CELE_F49H12.5 (Thioredoxin domain-containing protein), Caenorhabditis elegans

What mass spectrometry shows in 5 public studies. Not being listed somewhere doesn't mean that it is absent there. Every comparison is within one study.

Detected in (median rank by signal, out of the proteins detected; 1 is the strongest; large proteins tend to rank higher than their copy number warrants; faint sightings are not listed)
- whole body [#880 of 5100 (3 studies, 690 to 2200)]
- larva [#990 of 3300 (1 study)]
- dauer larva [#1300 of 3100 (1 study)]

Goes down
- whole L1 larvae of Caenorhabditis elegans (wild type N2) | UV-B (60 mJ/cm2, 6 h) vs mock treatment | 3-fold (n=5)
- whole L1 larvae of Caenorhabditis elegans lin-52(n771) mutants | UV-B (60 mJ/cm2, 6 h) vs mock treatment | 2.8-fold (n=5)
- whole adult C. elegans worms | day 5 vs day 1 of adulthood, wild type | 2-fold (n=4)
- whole adult C. elegans worms | day 15 vs day 1 of adulthood, wild type | 2.3-fold (n=4)
- whole adult Caenorhabditis elegans worms fed E. coli HT115 | adult day 12 vs adult day 2, both control RNAi | 2.8-fold (n=5)